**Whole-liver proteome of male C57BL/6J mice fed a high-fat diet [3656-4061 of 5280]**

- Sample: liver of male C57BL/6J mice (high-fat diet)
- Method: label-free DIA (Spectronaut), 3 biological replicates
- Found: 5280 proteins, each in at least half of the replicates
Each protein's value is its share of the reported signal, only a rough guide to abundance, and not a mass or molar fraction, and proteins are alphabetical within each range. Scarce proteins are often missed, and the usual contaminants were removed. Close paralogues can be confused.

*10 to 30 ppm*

| Gene | Protein id | Protein |
| --- | --- | --- |
| 2700097O09Rik | Q6PGK3 | RIKEN cDNA 2700097O09 gene |
| Abcd1 | P48410 | ATP-binding cassette sub-family D member 1 |
| Abi1 | Q8CBW3 | Abl interactor 1 |
| Acbd3 | Q8BMP6 | Golgi resident protein GCP60 |
| Acmsd | Q8R519 | 2-amino-3-carboxymuconate-6-semialdehyde decarboxylase |
| Acnat2 | Q8BGG9 | Acyl-coenzyme A amino acid N-acyltransferase 2 |
| Adar | Q99MU3 | Double-stranded RNA-specific adenosine deaminase |
| Adck1 | Q9D0L4 | AarF domain-containing protein kinase 1 |
| Add1 | Q9QYC0 | Alpha-adducin |
| Ago1 | Q8CJG1 | Protein argonaute-1 |
| Agps | Q8C0I1 | Alkyldihydroxyacetonephosphate synthase, peroxisomal |
| Agrn | M0QWP1 | Isoform of A2ASQ1, Agrin |
| Ahctf1 | Q8CJF7 | Protein ELYS |
| Ahcyl1 | Q80SW1 | S-adenosylhomocysteine hydrolase-like protein 1 |
| Ahsg | P29699 | Alpha-2-HS-glycoprotein |
| Akt1 | P31750 | RAC-alpha serine/threonine-protein kinase |
| Alg5 | Q9DB25 | Dolichyl-phosphate beta-glucosyltransferase |
| Alg9 | Q8VDI9 | Alpha-1,2-mannosyltransferase ALG9 |
| Alkbh3 | Q8K1E6 | Alpha-ketoglutarate-dependent dioxygenase alkB homolog 3 |
| Als2 | Q920R0 | Alsin |
| Angel2 | Q8K1C0 | Protein angel homolog 2 |
| Ankib1 | Q6ZPS6 | Ankyrin repeat and IBR domain-containing protein 1 |
| Ankzf1 | Q80UU1 | tRNA endonuclease ANKZF1 |
| Ap4m1 | Q9JKC7 | AP-4 complex subunit mu-1 |
| Apoh | Q01339 | Beta-2-glycoprotein 1 |
| Appl1 | Q8K3H0 | DCC-interacting protein 13-alpha |
| Aqp11 | Q8BHH1 | Aquaporin-11 |
| Arap1 | Q4LDD4 | Arf-GAP with Rho-GAP domain, ANK repeat and PH domain-containing protein 1 |
| Arid1b | E9Q4N7 | AT-rich interactive domain-containing protein 1B |
| Arl6ip5 | Q8R5J9 | PRA1 family protein 3 |
| Armh3 | Q6PD19 | Armadillo-like helical domain-containing protein 3 |
| Ascc1 | Q9D8Z1 | Activating signal cointegrator 1 complex subunit 1 |
| Atl1 | Q8BH66 | Atlastin-1 |
| Atp5mj | P56379 | ATP synthase F(0) complex subunit j, mitochondrial |
| Atp5pf | P97450 | ATP synthase peripheral stalk subunit F6, mitochondrial |
| Atp8b1 | Q148W0 | Phospholipid-transporting ATPase IC |
| Atxn2 | O70305 | Ataxin-2 |
| Atxn2l | Q7TQH0 | Ataxin-2-like protein |
| Azgp1 | Q64726 | Zinc-alpha-2-glycoprotein |
| B3gat3 | P58158 | Galactosylgalactosylxylosylprotein 3-beta-glucuronosyltransferase 3 |
| Babam1 | Q3UI43 | BRISC and BRCA1-A complex member 1 |
| Bles03 | Q8VD62 | UPF0696 protein C11orf68 homolog |
| Bloc1s1 | O55102 | Biogenesis of lysosome-related organelles complex 1 subunit 1 |
| Bloc1s6 | Q9R0C0 | Biogenesis of lysosome-related organelles complex 1 subunit 6 |
| Bpnt2 | Q80V26 | Golgi-resident adenosine 3',5'-bisphosphate 3'-phosphatase |
| Brd4 | Q9ESU6 | Bromodomain-containing protein 4 |
| C8g | Q8VCG4 | Complement component C8 gamma chain |
| Cadm1 | Q8R5M8 | Cell adhesion molecule 1 |
| Calu | Q6XLQ8 | Isoform of O35887, Calumenin |
| Ccdc90b | Q8C3X2 | Coiled-coil domain-containing protein 90B, mitochondrial |
| Cdk13 | Q69ZA1 | Cyclin-dependent kinase 13 |
| Cdk18 | Q04899 | Cyclin-dependent kinase 18 |
| Cdk8 | Q8R3L8 | Cyclin-dependent kinase 8 |
| Cemip2 | Q5FWI3 | Cell surface hyaluronidase |
| Cept1 | Q8BGS7 | Choline/ethanolaminephosphotransferase 1 |
| Clasp2 | Q8BRT1 | CLIP-associating protein 2 |
| Clpb | Q60649 | Mitochondrial disaggregase |
| Clu | Q06890 | Clusterin |
| Cnbp | P53996 | CCHC-type zinc finger nucleic acid binding protein |
| Cops8 | Q8VBV7 | COP9 signalosome complex subunit 8 |
| Copz1 | P61924 | Coatomer subunit zeta-1 |
| Cpeb2 | Q812E0 | Cytoplasmic polyadenylation element-binding protein 2 |
| Creld2 | Q9CYA0 | Protein disulfide isomerase Creld2 |
| Csf1r | P09581 | Macrophage colony-stimulating factor 1 receptor |
| Ctnna3 | Q65CL1 | Catenin alpha-3 |
| Ctps2 | P70303 | CTP synthase 2 |
| Cutc | Q9D8X1 | Copper homeostasis protein cutC homolog |
| Cyp2c55 | Q9D816 | Cytochrome P450 2C55 |
| Dag1 | Q62165 | Dystroglycan 1 |
| Ddx41 | Q91VN6 | Probable ATP-dependent RNA helicase DDX41 |
| Denr | Q9CQJ6 | Density-regulated protein |
| Derl2 | Q8BNI4 | Derlin-2 |
| Des | P31001 | Desmin |
| Dgat2 | Q9DCV3 | Diacylglycerol O-acyltransferase 2 |
| Dhodh | O35435 | Dihydroorotate dehydrogenase (quinone), mitochondrial |
| Dhx29 | Q6PGC1 | ATP-dependent RNA helicase DHX29 |
| Dnaja2 | Q9QYJ0 | DnaJ homolog subfamily A member 2 |
| Dnajb1 | Q9QYJ3 | DnaJ homolog subfamily B member 1 |
| Dnajb9 | Q9QYI6 | DnaJ homolog subfamily B member 9 |
| Dnajc16 | Q80TN4 | DnaJ homolog subfamily C member 16 |
| Dnase2b | Q9QY48 | Deoxyribonuclease-2-beta |
| Dock1 | Q8BUR4 | Dedicator of cytokinesis protein 1 |
| Dock10 | Q8BZN6 | Dedicator of cytokinesis protein 10 |
| Dock2 | Q8C3J5 | Dedicator of cytokinesis protein 2 |
| Dock6 | Q8VDR9 | Dedicator of cytokinesis protein 6 |
| Dock9 | Q8BIK4 | Dedicator of cytokinesis protein 9 |
| Dpp9 | Q8BVG4 | Dipeptidyl peptidase 9 |
| Dtymk | P97930 | Thymidylate kinase |
| Dusp12 | Q9D0T2 | Dual specificity protein phosphatase 12 |
| Dvl3 | Q61062 | Segment polarity protein dishevelled homolog DVL-3 |
| Dync1li2 | Q6PDL0 | Cytoplasmic dynein 1 light intermediate chain 2 |
| Eea1 | Q8BL66 | Early endosome antigen 1 |
| Ehbp1l1 | Q99MS7 | EH domain-binding protein 1-like protein 1 |
| Eif4enif1 | Q9EST3 | Eukaryotic translation initiation factor 4E transporter |
| Elac2 | Q80Y81 | Zinc phosphodiesterase ELAC protein 2 |
| Elovl3 | O35949 | Very long chain fatty acid elongase 3 |
| Emc3 | Q99KI3 | ER membrane protein complex subunit 3 |
| Enpp3 | Q6DYE8 | Ectonucleotide pyrophosphatase/phosphodiesterase family member 3 |
| Entpd2 | O55026 | Ectonucleoside triphosphate diphosphohydrolase 2 |
| Epb42 | P49222 | Protein 4.2 |
| Erc1 | Q99MI1 | ELKS/Rab6-interacting/CAST family member 1 |
| Esrra | O08580 | Steroid hormone receptor ERR1 |
| Exoc6 | Q8R313 | Exocyst complex component 6 |
| Extl2 | Q9ES89 | Exostosin-like 2 |
| F5 | O88783 | Coagulation factor V |
| Fam120c | Q8C3F2 | Constitutive coactivator of PPAR-gamma-like protein 2 |
| Fam210b | Q9D8B6 | Protein FAM210B, mitochondrial |
| Fat1 | A0A1L1SQU7 | FAT atypical cadherin 1 |
| Fbxw9 | F8VPX2 | F-box and WD-40 domain protein 9 |
| Fgf1 | P61148 | Fibroblast growth factor 1 |
| Fnta | Q61239 | Protein farnesyltransferase/geranylgeranyltransferase type-1 subunit alpha |
| Foxk1 | P42128 | Forkhead box protein K1 |
| Gak | Q99KY4 | Cyclin-G-associated kinase |
| Gar1 | Q9CY66 | H/ACA ribonucleoprotein complex subunit 1 |
| Gatb | Q99JT1 | Glutamyl-tRNA(Gln) amidotransferase subunit B, mitochondrial |
| Gatm | Q9D964 | Glycine amidinotransferase, mitochondrial |
| Gch1 | Q05915 | GTP cyclohydrolase 1 |
| Gdap2 | Q9DBL2 | Ganglioside-induced differentiation-associated protein 2 |
| Gde1 | Q9JL56 | Glycerophosphodiester phosphodiesterase 1 |
| Gdpgp1 | Q3TLS3 | GDP-D-glucose phosphorylase 1 |
| Gemin4 | Q6P6L6 | Gem (Nuclear organelle) associated protein 4 |
| Ggh | Q9Z0L8 | Gamma-glutamyl hydrolase |
| Git2 | Q9JLQ2 | ARF GTPase-activating protein GIT2 |
| Glyr1 | Q922P9 | Cytokine-like nuclear factor N-PAC |
| Gm4788 | E9Q8B5 | Predicted gene 4788 |
| Gnai3 | Q9DC51 | Guanine nucleotide-binding protein G(i) subunit alpha-3 |
| Gng12 | Q9DAS9 | Guanine nucleotide-binding protein G(I)/G(S)/G(O) subunit gamma-12 |
| Gnl1 | P36916 | Guanine nucleotide-binding protein-like 1 |
| Gosr2 | O35166 | Golgi SNAP receptor complex member 2 |
| Gpc4 | P51655 | Glypican-4 |
| Gpihbp1 | Q9D1N2 | Glycosylphosphatidylinositol-anchored high density lipoprotein-binding protein 1 |
| Gpr89 | Q8BS95 | Golgi pH regulator |
| Gtf2h1 | Q9DBA9 | General transcription factor IIH subunit 1 |
| Gtf3c2 | Q8BL74 | General transcription factor 3C polypeptide 2 |
| H1-1 | P43275 | Histone H1.1 |
| Hectd4 | E9Q2E4 | HECT domain-containing protein |
| Herc2 | Q4U2R1 | E3 ubiquitin-protein ligase HERC2 |
| Herc6 | F2Z461 | E3 ISG15--protein ligase Herc6 |
| Hexim1 | Q8R409 | Protein HEXIM1 |
| Hmgcr | Q01237 | 3-hydroxy-3-methylglutaryl-coenzyme A reductase |
| Hoga1 | Q9DCU9 | 4-hydroxy-2-oxoglutarate aldolase, mitochondrial |
| Hspa14 | Q99M31 | Heat shock 70 kDa protein 14 |
| Inpp5d | Q9ES52 | Phosphatidylinositol 3,4,5-trisphosphate 5-phosphatase 1 |
| Inpp5f | Q8CDA1 | Phosphatidylinositide phosphatase SAC2 |
| Ints10 | Q8K2A7 | Integrator complex subunit 10 |
| Iqsec1 | Q8R0S2 | IQ motif and SEC7 domain-containing protein 1 |
| Itga8 | A2ARA8 | Integrin alpha-8 |
| Itgad | Q3V0T4 | Integrin alpha-D |
| Itgax | Q9QXH4 | Integrin alpha-X |
| Itih3 | Q61704 | Inter-alpha-trypsin inhibitor heavy chain H3 |
| Jmjd7 | P0C872 | Bifunctional peptidase and (3S)-lysyl hydroxylase Jmjd7 |
| Kdm1b | Q8CIG3 | Lysine-specific histone demethylase 1B |
| Kidins220 | E9Q9B7 | ANK_REP_REGION domain-containing protein |
| Klc4 | Q9DBS5 | Kinesin light chain 4 |
| Klhl9/Klhl13 | Q6ZPT1 | Kelch-like protein 9 |
| Kmt2d | Q6PDK2 | Histone-lysine N-methyltransferase 2D |
| Kpna3 | O35344 | Importin subunit alpha-4 |
| Kti12 | Q9D1R2 | Protein KTI12 homolog |
| Lcat | P16301 | Phosphatidylcholine-sterol acyltransferase |
| Lemd3 | Q9WU40 | Inner nuclear membrane protein Man1 |
| Letmd1 | Q924L1 | LETM1 domain-containing protein 1 |
| Lhpp | Q9D7I5 | Phospholysine phosphohistidine inorganic pyrophosphate phosphatase |
| Lpin2 | E9PWN0 | Isoform of Q99PI5, Phosphatidate phosphatase LPIN2 |
| Lrat | Q9JI60 | Lecithin retinol acyltransferase |
| Lrrfip2 | Q91WK0 | Leucine-rich repeat flightless-interacting protein 2 |
| Lrrk1 | Q3UHC2 | Leucine-rich repeat serine/threonine-protein kinase 1 |
| Lrsam1 | Q80ZI6 | E3 ubiquitin-protein ligase LRSAM1 |
| Lyst | G5E8Q0 | Isoform of P97412, Lysosomal trafficking regulator, isoform CRA_a |
| Maea | Q4VC33 | E3 ubiquitin-protein transferase MAEA |
| Marf1 | Q8BJ34 | Meiosis regulator and mRNA stability factor 1 |
| Mark2 | Q05512 | Serine/threonine-protein kinase MARK2 |
| Mark3 | Q03141 | MAP/microtubule affinity-regulating kinase 3 |
| Mars2 | Q499X9 | Methionine--tRNA ligase, mitochondrial |
| Mcm6 | P97311 | DNA replication licensing factor MCM6 |
| Mcrip2 | Q9CQB2 | MAPK regulated corepressor interacting protein 2 |
| Me2 | Q99KE1 | NAD-dependent malic enzyme, mitochondrial |
| Med25 | Q8VCB2 | Mediator of RNA polymerase II transcription subunit 25 |
| Mettl13 | Q91YR5 | eEF1A lysine and N-terminal methyltransferase |
| Mfsd10 | Q9D2V8 | Major facilitator superfamily domain-containing protein 10 |
| Mgat4b | Q812F8 | Alpha-1,3-mannosyl-glycoprotein 4-beta-N-acetylglucosaminyltransferase B |
| MGI:1913624 | Q9D7E4 | UPF0449 protein C19orf25 homolog |
| Micos10 | Q7TNS2 | MICOS complex subunit Mic10 |
| Mknk1 | O08605 | MAP kinase-interacting serine/threonine-protein kinase 1 |
| Mob2 | Q8VI63 | MOB kinase activator 2 |
| Morc3 | F7BJB9 | MORC family CW-type zinc finger protein 3 |
| Mpc1 | P63030 | Mitochondrial pyruvate carrier 1 |
| Mrpl19 | Q9D338 | Large ribosomal subunit protein bL19m |
| Mrpl24 | Q9CQ06 | Large ribosomal subunit protein uL24m |
| Mrps10 | Q80ZK0 | Small ribosomal subunit protein uS10m |
| Mrps18a | Q99N85 | Large ribosomal subunit protein mL66 |
| Mrps30 | Q9D0G0 | Large ribosomal subunit protein mL65 |
| Mta2 | Q9R190 | Metastasis-associated protein MTA2 |
| Mta3 | Q924K8 | Metastasis-associated protein MTA3 |
| Mthfd1l | Q3V3R1 | Monofunctional C1-tetrahydrofolate synthase, mitochondrial |
| Mthfsl | L7N466 | 5-formyltetrahydrofolate cyclo-ligase |
| Mtm1 | Q9Z2C5 | Myotubularin |
| Mtr | A6H5Y3 | Methionine synthase |
| Myef2 | Q8C854 | Myelin expression factor 2 |
| Naa25 | Q8BWZ3 | N-alpha-acetyltransferase 25, NatB auxiliary subunit |
| Napa | Q9DB05 | Alpha-soluble NSF attachment protein |
| Ndrg1 | Q62433 | Protein NDRG1 |
| Ndufa6 | Q9CQZ5 | NADH dehydrogenase [ubiquinone] 1 alpha subcomplex subunit 6 |
| Ndufaf2 | Q59J78 | NADH dehydrogenase [ubiquinone] 1 alpha subcomplex assembly factor 2 |
| Nek7 | Q9ES74 | Serine/threonine-protein kinase Nek7 |
| Nenf | Q9CQ45 | Neudesin |
| Ngef | Q8CHT1 | Ephexin-1 |
| Noc2l | J3QK52 | Isoform of Q9WV70, Nucleolar complex protein 2 homolog |
| Nolc1 | E9Q5C9 | Nucleolar and coiled-body phosphoprotein 1 |
| Nono | Q99K48 | Non-POU domain-containing octamer-binding protein |
| Nop9 | Q8BMC4 | Nucleolar protein 9 |
| Nrbp2 | Q91V36 | Nuclear receptor-binding protein 2 |
| Nt5c2 | Q3V1L4 | Cytosolic purine 5'-nucleotidase |
| Nt5e | Q61503 | 5'-nucleotidase |
| Oas1a | P11928 | 2'-5'-oligoadenylate synthase 1A |
| Ogfod3 | Q9D136 | 2-oxoglutarate and iron-dependent oxygenase domain-containing protein 3 |
| Oma1 | Q9D8H7 | Metalloendopeptidase OMA1, mitochondrial |
| Otulin | Q3UCV8 | Ubiquitin thioesterase otulin |
| Oxsr1 | Q6P9R2 | Serine/threonine-protein kinase OSR1 |
| Pak1ip1 | Q9DCE5 | p21-activated protein kinase-interacting protein 1 |
| Parp14 | Q2EMV9 | Protein mono-ADP-ribosyltransferase PARP14 |
| Parp2 | O88554 | Poly [ADP-ribose] polymerase 2 |
| Pcna | P17918 | Proliferating cell nuclear antigen |
| Pdcd4 | Q61823 | Programmed cell death protein 4 |
| Pdk2 | Q9JK42 | [Pyruvate dehydrogenase (acetyl-transferring)] kinase isozyme 2, mitochondrial |
| Pds5a | Q6A026 | Sister chromatid cohesion protein PDS5 homolog A |
| Pemt | Q61907 | Phosphatidylethanolamine N-methyltransferase |
| Pepd | Q11136 | Xaa-Pro dipeptidase |
| Pex10 | B1AUE5 | Peroxisome biogenesis factor 10 |
| Pex2 | Q91YZ5 | Isoform of P55098, Peroxisomal membrane protein 3 |
| Pex3 | Q9QXY9 | Peroxisomal biogenesis factor 3 |
| Pfkp | Q9WUA3 | ATP-dependent 6-phosphofructokinase, platelet type |
| Phax | Q9JJT9 | Phosphorylated adapter RNA export protein |
| Phf3 | B2RQG2 | PHD finger protein 3 |
| Pigg | D3Z3Y1 | GPI ethanolamine phosphate transferase 2 |
| Pigm | Q8C2R7 | GPI alpha-1,4-mannosyltransferase I, catalytic subunit |
| Pigo | Q9JJI6 | GPI ethanolamine phosphate transferase 3, catalytic subunit |
| Pik3c2a | Q61194 | Phosphatidylinositol 4-phosphate 3-kinase C2 domain-containing subunit alpha |
| Pik3r1 | P26450 | Phosphatidylinositol 3-kinase regulatory subunit alpha |
| Pir | Q9D711 | Pirin |
| Pkn2 | Q8BWW9 | Serine/threonine-protein kinase N2 |
| Plscr3 | Q9JIZ9 | Phospholipid scramblase 3 |
| Pofut2 | Q8VHI3 | GDP-fucose protein O-fucosyltransferase 2 |
| Polr2g | P62488 | DNA-directed RNA polymerase II subunit RPB7 |
| Ppcdc | Q8BZB2 | Phosphopantothenoylcysteine decarboxylase |
| Ppfia1 | B2RXQ2 | Ppfia1 protein |
| Ppfibp2 | O35711 | Liprin-beta-2 |
| Ppie | Q9QZH3 | Peptidyl-prolyl cis-trans isomerase E |
| Ppig | A2AR02 | Peptidyl-prolyl cis-trans isomerase G |
| Ppm1g | Q61074 | Protein phosphatase 1G |
| Ppme1 | Q8BVQ5 | Protein phosphatase methylesterase 1 |
| Ppp3cb | P48453 | Serine/threonine-protein phosphatase 2B catalytic subunit beta isoform |
| Prcc | Q9EQC8 | Papillary Renal Cell carcinoma (Translocation-associated) |
| Prkaa1 | Q5EG47 | 5'-AMP-activated protein kinase catalytic subunit alpha-1 |
| Prkcd | P28867 | Protein kinase C delta type |
| Prkd2 | Q8BZ03 | Serine/threonine-protein kinase D2 |
| Prpf38a | Q4FK66 | Pre-mRNA-splicing factor 38A |
| Prps2 | Q9CS42 | Ribose-phosphate pyrophosphokinase 2 |
| Prune1 | Q8BIW1 | Exopolyphosphatase PRUNE1 |
| Psap | Q61207 | Prosaposin |
| Psat1 | Q99K85 | Phosphoserine aminotransferase |
| Psmg4 | P0C7N9 | Proteasome assembly chaperone 4 |
| Qrich1 | Q3UA37 | Transcriptional regulator QRICH1 |
| Qtrt2 | B8ZXI1 | Queuine tRNA-ribosyltransferase accessory subunit 2 |
| Rab5a | Q9CQD1 | Ras-related protein Rab-5A |
| Rabepk | Q8VCH5 | Rab9 effector protein with kelch motifs |
| Rabggtb | P53612 | Geranylgeranyl transferase type-2 subunit beta |
| Ralgapa2 | A3KGS3 | Ral GTPase-activating protein subunit alpha-2 |
| Ranbp9 | P69566 | Ran-binding protein 9 |
| Rap1gds1 | E9Q912 | Rap1 GTPase-GDP dissociation stimulator 1 |
| Rasa3 | Q60790 | Ras GTPase-activating protein 3 |
| Rbm7 | Q9CQT2 | RNA-binding protein 7 |
| Rc3h1 | Q4VGL6 | Roquin-1 |
| Rcor1 | Q8CFE3 | REST corepressor 1 |
| Rfng | O09009 | Beta-1,3-N-acetylglucosaminyltransferase radical fringe |
| Rgp1 | Q8BHT7 | RAB6A-GEF complex partner protein 2 |
| Rhag | Q9QUT0 | Ammonium transporter Rh type A |
| Rhog | P84096 | Rho-related GTP-binding protein RhoG |
| Ripk2 | P58801 | Receptor-interacting serine/threonine-protein kinase 2 |
| Rnft1 | Q9DCN7 | E3 ubiquitin-protein ligase RNFT1 |
| Rpf2 | Q9JJ80 | Ribosome production factor 2 homolog |
| Rpl36 | P47964 | Large ribosomal subunit protein eL36 |
| Rpp30 | O88796 | Ribonuclease P protein subunit p30 |
| Rrm1 | P07742 | Ribonucleoside-diphosphate reductase large subunit |
| Sarnp | Q9D1J3 | SAP domain-containing ribonucleoprotein |
| Sbf2 | E9PXF8 | Myotubularin-related protein 13 |
| Sbno1 | B2RRI2 | Isoform of Q689Z5, Protein strawberry notch homolog 1 |
| Scaf4 | Q7TSH6 | SR-related and CTD-associated factor 4 |
| Scap | Q6GQT6 | Sterol regulatory element-binding protein cleavage-activating protein |
| Sco1 | Q5SUC9 | Protein SCO1 homolog, mitochondrial |
| Sco2 | Q8VCL2 | Protein SCO2 homolog, mitochondrial |
| Sdf2 | Q9DCT5 | Stromal cell-derived factor 2 |
| Sec62 | Q8BU14 | Translocation protein SEC62 |
| Serpina11 | E9QK54 | Isoform of Q8CIE0, Serpin A11 |
| Serpinb1a | Q9D154 | Leukocyte elastase inhibitor A |
| Serpind1 | P49182 | Heparin cofactor 2 |
| Sf1 | Q64213 | Splicing factor 1 |
| Sf3a1 | Q8K4Z5 | Splicing factor 3A subunit 1 |
| Sf3b4 | Q8QZY9 | Splicing factor 3B subunit 4 |
| Sgk2 | Q9QZS5 | Serine/threonine-protein kinase Sgk2 |
| Sh2b1 | Q91ZM2 | SH2B adapter protein 1 |
| Shc1 | P98083 | SHC-transforming protein 1 |
| Sidt2 | Q8CIF6 | SID1 transmembrane family member 2 |
| Sirt4 | Q8R216 | NAD-dependent protein lipoamidase sirtuin-4, mitochondrial |
| Slc16a7 | O70451 | Monocarboxylate transporter 2 |
| Slc22a23 | Q3UHH2 | Solute carrier family 22 member 23 |
| Slc25a26 | Q5U680 | Mitochondrial S-adenosylmethionine carrier protein |
| Slc25a35 | Q5SWT3 | Solute carrier family 25 member 35 |
| Slc35d2 | Q762D5 | Nucleotide sugar transporter SLC35D2 |
| Slc44a1 | Q6X893 | Choline transporter-like protein 1 |
| Slco2a1 | Q9EPT5 | Solute carrier organic anion transporter family member 2A1 |
| Smad4 | P97471 | Mothers against decapentaplegic homolog 4 |
| Smarca2 | Q6DIC0 | SWI/SNF-related matrix-associated actin-dependent regulator of chromatin subfamily A member 2 |
| Smarcb1 | Q9Z0H3 | SWI/SNF-related matrix-associated actin-dependent regulator of chromatin subfamily B member 1 |
| Smarcc2 | Q6PDG5 | SWI/SNF complex subunit SMARCC2 |
| Smc1a | Q9CU62 | Structural maintenance of chromosomes protein 1A |
| Smg7 | Q5RJH6 | Nonsense-mediated mRNA decay factor SMG7 |
| Snap23 | O09044 | Synaptosomal-associated protein 23 |
| Snrk | Q8VDU5 | SNF-related serine/threonine-protein kinase |
| Snrnp40 | Q6PE01 | U5 small nuclear ribonucleoprotein 40 kDa protein |
| Sntb1 | Q99L88 | Beta-1-syntrophin |
| Snx13 | Q6PHS6 | Sorting nexin-13 |
| Snx14 | Q8BHY8 | Sorting nexin-14 |
| Snx33 | Q4VAA7 | Sorting nexin-33 |
| Son | H9KV00 | Isoform of Q9QX47, Protein SON |
| Sptlc1 | O35704 | Serine palmitoyltransferase 1 |
| Sra1 | Q80VJ2 | Steroid receptor RNA activator 1 |
| Srprb | P47758 | Signal recognition particle receptor subunit beta |
| Srsf11 | E9Q6E5 | RRM domain-containing protein |
| Srsf6 | Q3TWW8 | Serine/arginine-rich splicing factor 6 |
| St3gal4 | Q91Y74 | CMP-N-acetylneuraminate-beta-galactosamide-alpha-2,3-sialyltransferase 4 |
| Stam2 | O88811 | Signal transducing adapter molecule 2 |
| Stard3 | Q61542 | StAR-related lipid transfer protein 3 |
| Stard4 | Q99JV5 | StAR-related lipid transfer protein 4 |
| Stat2 | Q9QXJ2 | Isoform of Q9WVL2, Signal transducer and activator of transcription |
| Stom | P54116 | Stomatin |
| Stra6l | Q9DBN1 | Stimulated by retinoic acid gene 6 protein-like |
| Strn4 | P58404 | Striatin-4 |
| Stub1 | Q9WUD1 | E3 ubiquitin-protein ligase CHIP |
| Sult1c2 | Q9D939 | Sulfotransferase 1C2 |
| Syne1 | Q6ZWR6 | Nesprin-1 |
| Synj1 | Q8CHC4 | Synaptojanin-1 |
| Tbc1d8b | A3KGB4 | TBC1 domain family member 8B |
| Tbcb | Q9D1E6 | Tubulin-folding cofactor B |
| Tcf25 | Q8R3L2 | Ribosome quality control complex subunit TCF25 |
| Tcof1 | O08784 | Treacle protein |
| Tex10 | Q3URQ0 | Testis-expressed protein 10 |
| Tfb1m | Q8JZM0 | Dimethyladenosine transferase 1, mitochondrial |
| Tfip11 | Q9ERA6 | Tuftelin-interacting protein 11 |
| Thnsl1 | Q8BH55 | Threonine synthase-like 1 |
| Thumpd1 | Q99J36 | THUMP domain-containing protein 1 |
| Thyn1 | Q91YJ3 | Thymocyte nuclear protein 1 |
| Tiam2 | Q6ZPF3 | Rho guanine nucleotide exchange factor TIAM2 |
| Tm9sf4 | Q8BH24 | Transmembrane 9 superfamily member 4 |
| Tmem106b | Q80X71 | Transmembrane protein 106B |
| Tmem147 | Q9CQG6 | BOS complex subunit TMEM147 |
| Tmem205 | Q91XE8 | Transmembrane protein 205 |
| Tmem223 | Q9CQE2 | Transmembrane protein 223 |
| Tns2 | Q8CGB6 | Tensin-2 |
| Tnxb | A0A5F8MPH8 | Tenascin XB |
| Tomm34 | Q9CYG7 | Mitochondrial import receptor subunit TOM34 |
| Trappc11 | B2RXC1 | Trafficking protein particle complex subunit 11 |
| Trappc9 | Q3U0M1 | Trafficking protein particle complex subunit 9 |
| Trim26 | Q99PN3 | Tripartite motif-containing protein 26 |
| Trim34a | Q99PP6 | E3 ubiquitin-protein ligase TRIM34A |
| Trmt11 | Q9CWH5 | tRNA (guanine(10)-N(2))-methyltransferase TRMT11 |
| Trmt1l | A2RSY6 | tRNA (guanine(27)-N(2))-dimethyltransferase |
| Tubg1 | P83887 | Tubulin gamma-1 chain |
| Tut4 | B2RX14 | Terminal uridylyltransferase 4 |
| Uba2 | Q9Z1F9 | SUMO-activating enzyme subunit 2 |
| Ube2i | P63280 | SUMO-conjugating enzyme UBC9 |
| Ube2j1 | Q9JJZ4 | Ubiquitin-conjugating enzyme E2 J1 |
| Urb2 | E9Q7L1 | Urb2 domain-containing protein |
| Urgcp | Q5NCI0 | Up-regulator of cell proliferation |
| Usp32 | F8VPZ3 | Ubiquitin carboxyl-terminal hydrolase 32 |
| Usp7 | E9PXY8 | Isoform of Q6A4J8, Ubiquitin carboxyl-terminal hydrolase |
| Utp20 | Q5XG71 | Small subunit processome component 20 homolog |
| Utp4 | Q8R2N2 | U3 small nucleolar RNA-associated protein 4 homolog |
| Utp6 | Q8VCY6 | U3 small nucleolar RNA-associated protein 6 homolog |
| Vat1 | Q62465 | Synaptic vesicle membrane protein VAT-1 homolog |
| Vps13b | Q80TY5 | Intermembrane lipid transfer protein VPS13B |
| Vps13d | B1ART1 | Isoform of B1ART2, Protein Vps13d |
| Vps16 | Q920Q4 | Vacuolar protein sorting-associated protein 16 homolog |
| Vps35l | Q8BWQ6 | VPS35 endosomal protein-sorting factor-like |
| Wars2 | Q9CYK1 | Tryptophan--tRNA ligase, mitochondrial |
| Wdr45b | Q9CR39 | WD repeat domain phosphoinositide-interacting protein 3 |
| Wdr7 | Q920I9 | WD repeat-containing protein 7 |
| Wrnip1 | Q91XU0 | ATPase WRNIP1 |
| Wwox | Q91WL8 | WW domain-containing oxidoreductase |
| Xab2 | Q9DCD2 | Pre-mRNA-splicing factor SYF1 |
| Xpnpep3 | B7ZMP1 | Xaa-Pro aminopeptidase 3 |
| Xrcc1 | Q60596 | DNA repair protein XRCC1 |
| Xrcc6 | P23475 | X-ray repair cross-complementing protein 6 |
| Yars2 | Q8BYL4 | Tyrosine--tRNA ligase, mitochondrial |
| Yipf2 | Q99LP8 | Protein YIPF2 |
| Ylpm1 | D3YWX2 | Isoform of Q9R0I7, YLP motif-containing protein 1 |
| Yrdc | Q3U5F4 | Threonylcarbamoyl-AMP synthase |
| Ythdc1 | E9Q5K9 | YTH domain-containing protein 1 |
| Ythdf3 | Q8BYK6 | YTH domain-containing family protein 3 |
| Zc3h11a | Q6NZF1 | Zinc finger CCCH domain-containing protein 11A |
| Zdhhc17 | Q80TN5 | Palmitoyltransferase ZDHHC17 |
| Zfp729b | Q80VN4 | AA987161 protein |
| Zfyve1 | Q810J8 | Zinc finger FYVE domain-containing protein 1 |
| Zfyve26 | Q5DU37 | Zinc finger FYVE domain-containing protein 26 |
| Zhx1 | P70121 | Zinc fingers and homeoboxes protein 1 |
| Zng1 | Q8VEH6 | Zinc-regulated GTPase metalloprotein activator 1 |
| Zxdc | Q8C8V1 | Zinc finger protein ZXDC |